== BTD (Biotinidase), Homo sapiens (entries 1 to 158 of 317) ==

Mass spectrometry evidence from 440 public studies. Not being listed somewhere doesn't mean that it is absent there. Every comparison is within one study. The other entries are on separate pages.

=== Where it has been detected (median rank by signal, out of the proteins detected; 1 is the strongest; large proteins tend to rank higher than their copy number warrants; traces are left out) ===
- aqueous humor	#91 of 740 (6 studies, 41 to 210)
- IVF culture medium	#40 of 88 (1 study)
- amniotic fluid	#200 of 1700 (2 studies, 200 to 210)
- follicular fluid	#150 of 590 (2 studies, 130 to 160)
- cerebrospinal fluid	#180 of 720 (29 studies, middle half 160 to 210)
- surgical drain fluid	#280 of 1700 (1 study)
- exhaled breath condensate	#120 of 270 (1 study)
- synovial fluid	#170 of 490 (1 study)
- vitreous humor	#210 of 600 (4 studies, 120 to 210)
- blood serum	#170 of 380 (24 studies, middle half 150 to 190)
- seminal plasma	#240 of 780 (1 study)
- urine	#280 of 900 (13 studies, middle half 170 to 290)
- semen	#340 of 1300 (2 studies, 240 to 430)
- blood plasma	#190 of 370 (51 studies, middle half 160 to 210)
- sweat	#290 of 920 (2 studies, 290 to 300)
- drain fluid	#400 of 1500 (1 study)
- bronchoalveolar lavage fluid	#490 of 1900 (4 studies, 400 to 3000)
- blood plasma (Homo sapiens with Severe acute respiratory syndrome coronavirus 2)	#200 of 290 (1 study)
- saliva	#380 of 830 (2 studies, 280 to 470)
- dermal interstitial fluid	#290 of 480 (1 study)
- tear fluid	#700 of 2700 (6 studies, 290 to 1800)
- lymph node perfusate	#560 of 1500 (1 study)
- breast	#1300 of 7300 (1 study)
- sputum	#670 of 1800 (3 studies, 650 to 1700)
- tear fluid and conjunctival cells	#520 of 1100 (1 study)
- wound fluid	#440 of 750 (1 study)
- blood	#430 of 710 (1 study)
- mural thrombus	#750 of 1700 (1 study)
- inner annulus fibrosus	#590 of 970 (1 study)
- thyroid	#840 of 1900 (3 studies, 450 to 960)
- synovial membrane	#1600 of 7000 (1 study)
- nasal secretions	#720 of 1400 (1 study)
- gingival crevicular fluid (Homo sapiens with microbial community)	#980 of 2500 (1 study)
- NP/inner annulus fibrosus	#640 of 990 (1 study)
- thyroid gland	#1300 of 4100 (2 studies, 1100 to 1600)
- adrenal gland	#1700 of 6300 (3 studies, 1700 to 3000)
- outer annulus fibrosus	#840 of 1500 (1 study)
- uterine fluid	#1100 of 2400 (1 study)
- seminal vesicle	#950 of 1800 (1 study)
- jejunal mucosa	#1900 of 6400 (1 study)
- subcutaneous adipose tissue	#1700 of 4800 (2 studies, 1500 to 1900)
- jejunal enterocytes	#1900 of 6200 (1 study)
- carotid atherosclerotic plaque	#1600 of 4400 (1 study)
- bile	#1100 of 2000 (2 studies, 870 to 1300)
- mitral valve	#1400 of 3000 (1 study)
- pancreas	#2000 of 6200 (1 study)
- aortic valve	#1600 of 3800 (1 study)
- BT12 cells	#1200 of 2400 (1 study)
- sonicate fluid	#1100 of 1900 (2 studies, 430 to 1900)
- ocular surface	#1100 of 1600 (1 study)
- retinal pigment epithelium	#2400 of 7100 (1 study)
- blood neutrophils	#1900 of 4300 (3 studies, 1400 to 3000)
- thoracic aorta	#2500 of 6800 (1 study)
- kidney	#1900 of 3900 (3 studies, 1100 to 4400)
- lung	#2900 of 8800 (3 studies, 2900 to 5400)
- kidney tubulointerstitium	#2600 of 6800 (1 study)
- anus	#1600 of 2600 (1 study)
- K029A cells	#2500 of 6300 (1 study)
- skull bone marrow	#2200 of 4300 (1 study)
- iPSC-derived retinal pigment epithelium	#2900 of 7600 (1 study)
- AGS cells	#2500 of 5200 (2 studies, 2400 to 2500)
- sperm	#2300 of 4500 (4 studies, 1300 to 2700)
- olfactory mucosa	#2000 of 3300 (1 study)
- mammary epithelial and breast cancer cell lines	#2300 of 4300 (1 study)
- femoral artery	#2100 of 3600 (1 study)
- liver metastasis	#3000 of 7000 (1 study)
- hepatocytes	#2400 of 4500 (5 studies, 2300 to 2600)
- iPSC-derived macrophages	#3500 of 9100 (1 study)
- cardiac microtissue	#2100 of 3300 (1 study)
- pleura	#2800 of 5500 (1 study)
- breast tumor	#2600 of 4600 (1 study)
- endothelial colony forming cells	#3500 of 8300 (1 study)
- hepatocyte spheroids	#2300 of 3700 (1 study)
- mammary xenograft tumor (Homo sapiens with Mus musculus)	#3600 of 8100 (1 study)
- pelvis bone marrow	#3000 of 5500 (1 study)
- iPSC-derived endothelial cells	#3400 of 6700 (1 study)
- granulosa cells	#2800 of 4600 (2 studies, 1900 to 3700)
- metastatic pancreatic ductal adenocarcinoma tumor	#3500 of 7000 (1 study)
- ovarian tumor	#3700 of 7700 (2 studies, 3300 to 4000)
- neutrophils	#3000 of 5000 (1 study)
- anterior lens capsule	#3100 of 5500 (1 study)
- cultured adipocytes	#3300 of 6000 (1 study)
- rectal cancer	#2700 of 4000 (1 study)
- brain	#3400 of 6300 (1 study)
- LNCaP cells	#3500 of 6700 (3 studies, 3400 to 4200)
- liver	#3100 of 5300 (9 studies, middle half 2800 to 3300)
- temporal artery	#2800 of 4200 (1 study)
- liver endothelial cells	#4000 of 8400 (1 study)
- colon mucosa	#2900 of 4200 (1 study)
- colorectal tumor	#4400 of 10000 (1 study)
- MM.1S cells	#3800 of 7000 (3 studies, 3000 to 5500)
- heart left ventricle	#3700 of 6800 (2 studies, 3200 to 4300)
- melanoma cells	#4000 of 7400 (1 study)
- choroid plexus organoids	#3700 of 6300 (1 study)
- kidney tubules	#3300 of 5000 (1 study)
- leukemic stem/progenitor cells	#4100 of 7800 (1 study)
- aortic endothelial cells	#4300 of 8600 (1 study)
- myocardium	#3600 of 6000 (1 study)
- cervical squamous cell carcinoma cells	#3700 of 6300 (1 study)
- patient-derived tumoroids	#3800 of 6600 (1 study)
- SK-MEL-239 cells	#3200 of 4700 (1 study)
- intestinal organoid monolayers (Homo sapiens with microbial community)	#3800 of 6300 (1 study)
- left ventricle	#3900 of 6700 (2 studies, 3700 to 4100)
- lymphoma cell lines	#4700 of 9100 (1 study)
- pancreatic tumor	#4400 of 8200 (2 studies, 3600 to 5200)
- cardiac endothelial cells	#4600 of 8400 (1 study)
- kidney endothelial cells	#4600 of 8500 (1 study)
- U2OS cells	#4700 of 8700 (3 studies, 4400 to 6600)
- MCF7 cells	#3800 of 5800 (6 studies, 2000 to 5600)
- AML cells	#4100 of 6600 (1 study)
- lung endothelial cells	#4700 of 8500 (1 study)
- HUVEC	#4300 of 7300 (2 studies, 3500 to 5100)
- EA.hy926 cells	#4500 of 7900 (2 studies, 3500 to 5600)
- HCT116 cells	#5000 of 9600 (2 studies, 4300 to 5700)
- HEK293T cells	#4600 of 8000 (6 studies, 2900 to 5700)
- HFFF-TERT fibroblasts	#4300 of 7000 (1 study)
- Huh7 cells	#5100 of 9800 (3 studies, 4200 to 6400)
- blood outgrowth endothelial cells	#4800 of 8300 (1 study)
- dermal microvascular endothelial cells	#4300 of 6500 (1 study)
- HFFF-TERT fibroblasts (Homo sapiens with Human betaherpesvirus 5)	#4700 of 7800 (1 study)
- HFFF2 cells (Homo sapiens with Human betaherpesvirus 5)	#4400 of 6800 (1 study)
- valve interstitial cells	#4700 of 7600 (1 study)
- renal proximal tubular epithelial cells	#4300 of 6400 (1 study)
- exocrine pancreas	#4400 of 6700 (1 study)
- HFFF2 cells	#4400 of 6700 (1 study)
- colon organoids	#4700 of 7500 (1 study)
- HFFF-TERT fibroblasts (Homo sapiens with Vaccinia virus)	#4700 of 7200 (1 study)
- colorectal cancer organoids	#4400 of 6400 (1 study)
- renal proximal tubular epithelial cells (Homo sapiens with BK polyomavirus)	#4500 of 6400 (1 study)
- pericytes (Homo sapiens with Human immunodeficiency virus 1 with Severe acute respiratory syndrome coronavirus 2)	#4500 of 6500 (1 study)
- placenta barrier model	#4700 of 7000 (1 study)
- medulloblastoma tumor	#5100 of 8300 (1 study)
- HT-29 cells	#5500 of 9400 (2 studies, 5400 to 5600)
- MV4-11 cells	#5100 of 8100 (2 studies, 3800 to 6300)
- pericytes (Homo sapiens with Severe acute respiratory syndrome coronavirus 2)	#4500 of 6500 (1 study)
- brain endothelial cells	#5200 of 8500 (1 study)
- VCaP cells	#4800 of 7100 (1 study)
- SK-MEL-28 cells	#5900 of 11000 (1 study)
- medulloblastoma	#5000 of 7700 (2 studies)
- jejunal enteroids	#4700 of 6700 (1 study)
- PSN1 cells	#5400 of 8900 (1 study)
- mobilized peripheral blood CD34+ cells	#5200 of 8300 (1 study)
- LX-2 cells	#5000 of 7300 (2 studies, 4900 to 5200)
- HepG2 cells	#5300 of 8200 (1 study)
- MDA-MB-231 cells	#5800 of 9400 (1 study)
- Flp-In 293 cells	#5300 of 7700 (1 study)
- Flp-In T-REx 293 cells	#5500 of 8300 (1 study)
- 1321N1 cells	#6300 of 11000 (1 study)
- MEL202 R625G-DEG cells	#5400 of 7900 (1 study)
- HEK293 cells	#5800 of 8900 (3 studies, 4800 to 6200)
- prostate cancer cells	#6100 of 9600 (1 study)
- induced pluripotent stem cells	#5900 of 8800 (4 studies, 3900 to 6600)
- D283 Med cells	#6200 of 9600 (1 study)
- SW480 cells	#5900 of 8500 (1 study)
- PC-3 cells	#6000 of 9000 (1 study)
- SW1463 cells	#5900 of 8600 (1 study)
- MDA-MB-468 cells	#6900 of 11000 (1 study)
- embryoid bodies	#6500 of 9500 (1 study)